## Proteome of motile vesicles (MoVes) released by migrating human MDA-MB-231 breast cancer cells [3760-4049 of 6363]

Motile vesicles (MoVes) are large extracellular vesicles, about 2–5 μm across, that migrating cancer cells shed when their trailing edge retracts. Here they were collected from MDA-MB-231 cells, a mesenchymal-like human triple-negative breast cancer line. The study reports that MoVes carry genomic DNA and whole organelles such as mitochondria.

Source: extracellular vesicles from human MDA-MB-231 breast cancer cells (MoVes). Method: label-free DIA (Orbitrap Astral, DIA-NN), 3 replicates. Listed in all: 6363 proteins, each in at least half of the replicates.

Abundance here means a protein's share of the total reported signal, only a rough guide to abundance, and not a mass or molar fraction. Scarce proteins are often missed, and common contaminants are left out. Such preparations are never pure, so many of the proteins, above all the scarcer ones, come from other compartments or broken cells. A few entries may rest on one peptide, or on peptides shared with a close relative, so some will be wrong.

Symbol	Protein name	Amount (ppm)	Found in
RELT	Tumor necrosis factor receptor superfamily member 19L	15	3/3
SLC46A3	Lysosomal proton-coupled steroid conjugate and bile acid symporter SLC46A3	15	3/3
ARIH1	E3 ubiquitin-protein ligase ARIH1	15	3/3
RALGAPB	Ral GTPase-activating protein subunit beta	15	3/3
S100A9	Protein S100-A9	15	3/3
NAAA	N-acylethanolamine-hydrolyzing acid amidase	15	3/3
ITPR1	Inositol 1,4,5-trisphosphate-gated calcium channel ITPR1	15	3/3
PEX5	Peroxisomal targeting signal 1 receptor	15	3/3
TBC1D17	TBC1 domain family member 17	15	3/3
TSNAX	Translin-associated protein X	15	3/3
TCAF1	TRPM8 channel-associated factor 1	15	3/3
PPCS	Phosphopantothenate--cysteine ligase	15	3/3
DLG3	Disks large homolog 3	15	3/3
VPS33B	Vacuolar protein sorting-associated protein 33B	15	3/3
STAT2	Signal transducer and activator of transcription 2	15	3/3
EXOSC3	Exosome complex component RRP40	15	3/3
CADM4	Cell adhesion molecule 4	15	3/3
LGR4	Leucine-rich repeat-containing G-protein coupled receptor 4	15	3/3
EDNRB	Endothelin receptor type B	15	3/3
TRMT61B	tRNA (adenine(58)-N(1))-methyltransferase, mitochondrial	15	3/3
CIAPIN1	Anamorsin	15	3/3
SPRY2	Protein sprouty homolog 2	15	3/3
ALAS1	5-aminolevulinate synthase, non-specific, mitochondrial	15	3/3
FXR2	RNA-binding protein FXR2	15	3/3
VPS45	Vacuolar protein sorting-associated protein 45	15	3/3
HNRNPA3	Heterogeneous nuclear ribonucleoprotein A3	15	3/3
FAM91A1	Protein FAM91A1	15	3/3
POLD2	DNA polymerase delta subunit 2	15	3/3
FBXW11	F-box/WD repeat-containing protein 11	15	3/3
OPTN	Optineurin	15	3/3
FAM171A1	Protein FAM171A1	15	3/3
PROS1	Vitamin K-dependent protein S	15	3/3
DNAJB4	DnaJ homolog subfamily B member 4	15	3/3
CHM	Rab proteins geranylgeranyltransferase component A 1	15	3/3
CHST12	Carbohydrate sulfotransferase 12	15	3/3
LPIN2	Phosphatidate phosphatase LPIN2	15	3/3
MRPL14	Large ribosomal subunit protein uL14m	15	3/3
CD99L2	CD99 antigen-like protein 2	15	3/3
XYLT2	Xylosyltransferase 2	15	3/3
GNPNAT1	Glucosamine 6-phosphate N-acetyltransferase	15	3/3
ZDHHC9	Palmitoyltransferase ZDHHC9	15	3/3
TMEM44	Transmembrane protein 44	15	3/3
USP7	Ubiquitin carboxyl-terminal hydrolase 7	15	3/3
NT5C3A	Cytosolic 5'-nucleotidase 3A	15	3/3
PALS1	Protein PALS1	14	3/3
VIPR1	Vasoactive intestinal polypeptide receptor 1	14	3/3
ZNF185	Zinc finger protein 185	14	3/3
MTERF1	Transcription termination factor 1, mitochondrial	14	3/3
UAP1L1	UDP-N-acetylhexosamine pyrophosphorylase-like protein 1	14	3/3
RTCA	RNA 3'-terminal phosphate cyclase	14	3/3
GNL3	Guanine nucleotide-binding protein-like 3	14	3/3
HGFAC	Hepatocyte growth factor activator serine protease	14	3/3
PFN2	Profilin-2	14	3/3
SIPA1	Signal-induced proliferation-associated protein 1	14	3/3
LRP5	Low-density lipoprotein receptor-related protein 5	14	3/3
MFSD14B	Hippocampus abundant transcript-like protein 1	14	3/3
KRIT1	Krev interaction trapped protein 1	14	3/3
SMYD3	Histone-lysine N-methyltransferase SMYD3	14	3/3
OSBPL10	Oxysterol-binding protein-related protein 10	14	3/3
GTPBP2	GTP-binding protein 2	14	3/3
EPB41L5	Band 4.1-like protein 5	14	3/3
IFRD2	Interferon-related developmental regulator 2	14	3/3
NEK9	Serine/threonine-protein kinase Nek9	14	3/3
GPT2	Alanine aminotransferase 2	14	3/3
DYNLT3	Dynein light chain Tctex-type 3	14	3/3
PRKCZ	Protein kinase C zeta type	14	3/3
HEBP2	Heme-binding protein 2	14	3/3
DIAPH2	Protein diaphanous homolog 2	14	3/3
IGF2BP2	Insulin-like growth factor 2 mRNA-binding protein 2	14	3/3
UCK2	Uridine-cytidine kinase 2	14	3/3
PDCL3	Phosducin-like protein 3	14	3/3
WDR11	WD repeat-containing protein 11	14	3/3
COMMD8	COMM domain-containing protein 8	14	3/3
FHIP2A	FHF complex subunit HOOK interacting protein 2A	14	3/3
PCDHB8	Protocadherin beta-8	14	3/3
CASP6	Caspase-6	14	3/3
IL18	Interleukin-18	14	3/3
WDR45	WD repeat domain phosphoinositide-interacting protein 4	14	3/3
TBL3	Transducin beta-like protein 3	14	3/3
HEATR1	HEAT repeat-containing protein 1	14	3/3
BCKDK	Branched-chain alpha-ketoacid dehydrogenase kinase	14	3/3
RMC1	Regulator of MON1-CCZ1 complex	14	3/3
FBXO7	F-box only protein 7	14	3/3
HAL	Histidine ammonia-lyase	14	3/3
VTI1B	Vesicle transport through interaction with t-SNAREs homolog 1B	14	3/3
LRIG2	Leucine-rich repeats and immunoglobulin-like domains protein 2	14	3/3
ARHGAP12	Rho GTPase-activating protein 12	14	3/3
PAWR	PRKC apoptosis WT1 regulator protein	14	3/3
TWNK	Twinkle mtDNA helicase	14	3/3
RAPGEF6	Rap guanine nucleotide exchange factor 6	14	3/3
ACY1	Aminoacylase-1	14	3/3
B4GALT4	Beta-1,4-galactosyltransferase 4	14	3/3
SCN5A	Sodium channel protein type 5 subunit alpha	14	3/3
TINAGL1	Tubulointerstitial nephritis antigen-like	14	3/3
LYRM7	Complex III assembly factor LYRM7	14	3/3
EIF2B2	Translation initiation factor eIF2B subunit beta	14	3/3
EEA1	Early endosome antigen 1	14	3/3
AP4E1	AP-4 complex subunit epsilon-1	14	3/3
DCK	Deoxycytidine kinase	14	3/3
TGFB1I1	Transforming growth factor beta-1-induced transcript 1 protein	14	3/3
SNRPA1	U2 small nuclear ribonucleoprotein A'	14	3/3
STAG1	Cohesin subunit SA-1	14	3/3
ENY2	Transcription and mRNA export factor ENY2	14	3/3
POLR1C	DNA-directed RNA polymerases I and III subunit RPAC1	14	3/3
USP34	Ubiquitin carboxyl-terminal hydrolase 34	14	3/3
DDX60	Probable ATP-dependent RNA helicase DDX60	14	3/3
PCBP3	Poly(rC)-binding protein 3	14	3/3
ALG13	UDP-N-acetylglucosamine transferase subunit ALG13	14	3/3
NLRC3	NLR family CARD domain-containing protein 3	14	2/3
TMEM120A	Transmembrane protein 120A	14	3/3
HLA-G	HLA class I histocompatibility antigen, alpha chain G	14	3/3
RPRD1B	Regulation of nuclear pre-mRNA domain-containing protein 1B	14	3/3
DHX57	Putative ATP-dependent RNA helicase DHX57	14	3/3
WDHD1	WD repeat and HMG-box DNA-binding protein 1	14	3/3
CHML	Rab proteins geranylgeranyltransferase component A 2	14	3/3
TRMT2B	tRNA (uracil-5-)-methyltransferase homolog B	14	3/3
CLCN4	H(+)/Cl(-) exchange transporter 4	14	3/3
CDK16	Cyclin-dependent kinase 16	14	3/3
TNC	Tenascin	14	3/3
ANKRD17	Ankyrin repeat domain-containing protein 17	14	3/3
NCDN	Neurochondrin	14	3/3
ACTR1B	Beta-centractin	14	3/3
PURB	Transcriptional regulator protein Pur-beta	14	3/3
CRK	Adapter molecule crk	14	3/3
DAAM1	Disheveled-associated activator of morphogenesis 1	14	3/3
SSB	Lupus La protein	14	3/3
PGAP6	Post-GPI attachment to proteins factor 6	14	3/3
DIPK1B	Divergent protein kinase domain 1B	14	3/3
YIF1B	Protein YIF1B	14	3/3
UBASH3B	Ubiquitin-associated and SH3 domain-containing protein B	14	3/3
TNKS1BP1	182 kDa tankyrase-1-binding protein	14	3/3
GRK2	Beta-adrenergic receptor kinase 1	14	3/3
LYZ	Lysozyme C	14	3/3
ZFR	Zinc finger RNA-binding protein	14	3/3
PAAF1	Proteasomal ATPase-associated factor 1	14	3/3
NTMT1	N-terminal Xaa-Pro-Lys N-methyltransferase 1	14	3/3
TRPM7	Transient receptor potential cation channel subfamily M member 7	14	3/3
CORO1A	Coronin-1A	14	3/3
RHBDD2	Rhomboid domain-containing protein 2	14	3/3
ANKHD1	Ankyrin repeat and KH domain-containing protein 1	14	3/3
SAMHD1	Deoxynucleoside triphosphate triphosphohydrolase SAMHD1	14	3/3
TRAPPC5	Trafficking protein particle complex subunit 5	14	3/3
CLIC3	Chloride intracellular channel protein 3	14	3/3
MATR3	Matrin-3	14	3/3
ANKMY2	Ankyrin repeat and MYND domain-containing protein 2	14	3/3
ARSB	Arylsulfatase B	14	3/3
TRMT1	tRNA (guanine(26)-N(2))-dimethyltransferase	14	3/3
CASP8	Caspase-8	14	3/3
MCM6	DNA replication licensing factor MCM6	14	3/3
ROBO4	Roundabout homolog 4	14	3/3
DAB2IP	Disabled homolog 2-interacting protein	14	3/3
CPE	Carboxypeptidase E	14	3/3
ATAD2	ATPase family AAA domain-containing protein 2	14	3/3
TRIP12	E3 ubiquitin-protein ligase TRIP12	14	3/3
SLC25A21	Mitochondrial 2-oxodicarboxylate carrier	14	3/3
WDR70	WD repeat-containing protein 70	14	3/3
CD22	B-cell receptor CD22	14	3/3
FERMT3	Fermitin family homolog 3	14	3/3
SETD3	Actin-histidine N-methyltransferase	14	3/3
NCK1	SH2/SH3 adapter protein NCK1	13	3/3
CARNMT1	Carnosine N-methyltransferase	13	3/3
TUBGCP4	Gamma-tubulin complex component 4	13	3/3
DNAJC8	DnaJ homolog subfamily C member 8	13	3/3
BLTP2	Bridge-like lipid transfer protein family member 2	13	3/3
TMEM201	Transmembrane protein 201	13	3/3
LAMA3	Laminin subunit alpha-3	13	3/3
NUDT21	Cleavage and polyadenylation specificity factor subunit 5	13	3/3
MAN1A1	Mannosyl-oligosaccharide 1,2-alpha-mannosidase IA	13	3/3
XKR7	XK-related protein 7	13	3/3
NOL3	Nucleolar protein 3	13	3/3
APBB1IP	Amyloid beta A4 precursor protein-binding family B member 1-interacting protein	13	3/3
TBK1	Serine/threonine-protein kinase TBK1	13	3/3
ATF6	Cyclic AMP-dependent transcription factor ATF-6 alpha	13	3/3
BCAR3	Breast cancer anti-estrogen resistance protein 3	13	3/3
C2CD5	C2 domain-containing protein 5	13	3/3
UBAC2	Ubiquitin-associated domain-containing protein 2	13	3/3
ELP6	Elongator complex protein 6	13	3/3
MLH1	DNA mismatch repair protein Mlh1	13	3/3
HLA-DMB	HLA class II histocompatibility antigen, DM beta chain	13	3/3
TYRO3	Tyrosine-protein kinase receptor TYRO3	13	3/3
ADCY3	Adenylate cyclase type 3	13	3/3
EPS8	Epidermal growth factor receptor kinase substrate 8	13	3/3
MRPL51	Large ribosomal subunit protein mL51	13	3/3
MRPS18C	Small ribosomal subunit protein bS18m	13	3/3
RBM12	RNA-binding protein 12	13	3/3
HNRNPH3	Heterogeneous nuclear ribonucleoprotein H3	13	3/3
CNKSR3	Connector enhancer of kinase suppressor of ras 3	13	3/3
VPS36	Vacuolar protein-sorting-associated protein 36	13	3/3
CLASP2	CLIP-associating protein 2	13	3/3
CA12	Carbonic anhydrase 12	13	3/3
MFSD6	Major facilitator superfamily domain-containing protein 6	13	3/3
PDP2	[Pyruvate dehydrogenase [acetyl-transferring]]-phosphatase 2, mitochondrial	13	3/3
CHERP	Calcium homeostasis endoplasmic reticulum protein	13	3/3
DDX41	Probable ATP-dependent RNA helicase DDX41	13	3/3
FAM98A	Protein FAM98A	13	3/3
NAA35	N-alpha-acetyltransferase 35, NatC auxiliary subunit	13	3/3
RAB4A	Ras-related protein Rab-4A	13	3/3
SYNE2	Nesprin-2	13	3/3
LANCL2	LanC-like protein 2	13	3/3
CISD3	CDGSH iron-sulfur domain-containing protein 3, mitochondrial	13	3/3
MAPK3	Mitogen-activated protein kinase 3	13	3/3
AP1S1	AP-1 complex subunit sigma-1A	13	3/3
HMGB1	High mobility group protein B1	13	3/3
FKBP5	Peptidyl-prolyl cis-trans isomerase FKBP5	13	3/3
PLCG1	1-phosphatidylinositol 4,5-bisphosphate phosphodiesterase gamma-1	13	3/3
NAGA	Alpha-N-acetylgalactosaminidase	13	3/3
MON1A	Vacuolar fusion protein MON1 homolog A	13	3/3
NIPA1	Magnesium transporter NIPA1	13	3/3
SPECC1	Cytospin-B	13	3/3
NUP214	Nuclear pore complex protein Nup214	13	3/3
STRN3	Striatin-3	13	3/3
NHLRC3	NHL repeat-containing protein 3	13	3/3
IMUP	Immortalization up-regulated protein	13	3/3
HTT	Huntingtin	13	3/3
TTK	Dual specificity protein kinase TTK	13	3/3
PIK3R2	Phosphatidylinositol 3-kinase regulatory subunit beta	13	3/3
BPGM	Bisphosphoglycerate mutase	13	3/3
AKR1A1	Aldo-keto reductase family 1 member A1	13	3/3
NUDCD2	NudC domain-containing protein 2	13	3/3
CERS5	Ceramide synthase 5	13	3/3
ABCF3	ATP-binding cassette sub-family F member 3	13	3/3
USP32	Ubiquitin carboxyl-terminal hydrolase 32	13	3/3
RAI14	Ankycorbin	13	3/3
TRIM26	Tripartite motif-containing protein 26	13	3/3
INPPL1	Phosphatidylinositol 3,4,5-trisphosphate 5-phosphatase 2	13	3/3
GBP2	Guanylate-binding protein 2	13	3/3
ANKH	Mineralization regulator ANKH	13	3/3
FCHO2	F-BAR domain only protein 2	13	3/3
MYCBP	c-Myc-binding protein	13	3/3
SIPA1L3	Signal-induced proliferation-associated 1-like protein 3	13	3/3
PCNX3	Pecanex-like protein 3	13	3/3
ENO3	Beta-enolase	13	3/3
FDX1	Adrenodoxin, mitochondrial	13	3/3
MCM7	DNA replication licensing factor MCM7	13	3/3
MSTO1	Protein misato homolog 1	13	3/3
NAE1	NEDD8-activating enzyme E1 regulatory subunit	13	3/3
TMSB4X	Thymosin beta-4	13	3/3
LRRFIP2	Leucine-rich repeat flightless-interacting protein 2	13	3/3
ARHGEF10	Rho guanine nucleotide exchange factor 10	13	3/3
NECTIN3	Nectin-3	13	3/3
TANC1	Protein TANC1	13	3/3
BIRC2	Baculoviral IAP repeat-containing protein 2	13	3/3
CBR4	3-oxoacyl-[acyl-carrier-protein] reductase	13	3/3
COMMD2	COMM domain-containing protein 2	13	3/3
STX2	Syntaxin-2	13	3/3
MRPL30	Large ribosomal subunit protein uL30m	13	3/3
RGS20	Regulator of G-protein signaling 20	13	3/3
ZDHHC3	Palmitoyltransferase ZDHHC3	13	3/3
LSM8	U6 snRNA-associated Sm-like protein LSm8	13	3/3
PPM1G	Protein phosphatase 1G	13	3/3
SERPINB2	Plasminogen activator inhibitor 2	13	3/3
SLC16A1	Monocarboxylate transporter 1	13	3/3
PANK2	Pantothenate kinase 2, mitochondrial	13	3/3
ATP6V1G1	V-type proton ATPase subunit G 1	13	3/3
SPANXB1	Sperm protein associated with the nucleus on the X chromosome B1	13	3/3
CLN8	Protein CLN8	13	3/3
ARFIP1	Arfaptin-1	13	3/3
MAN1A2	Mannosyl-oligosaccharide 1,2-alpha-mannosidase IB	13	3/3
EIF1B	Eukaryotic translation initiation factor 1b	13	3/3
MYORG	Myogenesis-regulating glycosidase	13	3/3
TMEM67	Meckelin	13	3/3
MTMR1	Phosphatidylinositol-3-phosphate phosphatase MTMR1	13	3/3
MCEE	Methylmalonyl-CoA epimerase, mitochondrial	13	3/3
BTF3L4	Transcription factor BTF3 homolog 4	13	3/3
DGCR2	Integral membrane protein DGCR2/IDD	13	3/3
HDAC6	Protein deacetylase HDAC6	12	3/3
IFI35	Interferon-induced 35 kDa protein	12	3/3
INTS5	Integrator complex subunit 5	12	3/3
CNOT10	CCR4-NOT transcription complex subunit 10	12	3/3
LUZP1	Leucine zipper protein 1	12	3/3
SPECC1L	Cytospin-A	12	3/3
CLN5	Bis(monoacylglycero)phosphate synthase CLN5	12	3/3
AP4M1	AP-4 complex subunit mu-1	12	3/3
ZFPL1	Zinc finger protein-like 1	12	3/3
PYCARD	Apoptosis-associated speck-like protein containing a CARD	12	3/3
SF3B4	Splicing factor 3B subunit 4	12	3/3
COMMD4	COMM domain-containing protein 4	12	2/3
GPR150	Probable G-protein coupled receptor 150	12	3/3
EPB41L1	Band 4.1-like protein 1	12	3/3
PPP1R12A	Protein phosphatase 1 regulatory subunit 12A	12	3/3
ISYNA1	Inositol-3-phosphate synthase 1	12	3/3
POLDIP3	Polymerase delta-interacting protein 3	12	3/3
MTM1	Myotubularin	12	3/3
SIRPA	Tyrosine-protein phosphatase non-receptor type substrate 1	12	3/3
NEO1	Neogenin	12	3/3
MRPL32	Large ribosomal subunit protein bL32m	12	3/3
EP400	E1A-binding protein p400	12	3/3
FMNL3	Formin-like protein 3	12	3/3
CAVIN2	Caveolae-associated protein 2	12	3/3
NAGPA	N-acetylglucosamine-1-phosphodiester alpha-N-acetylglucosaminidase	12	3/3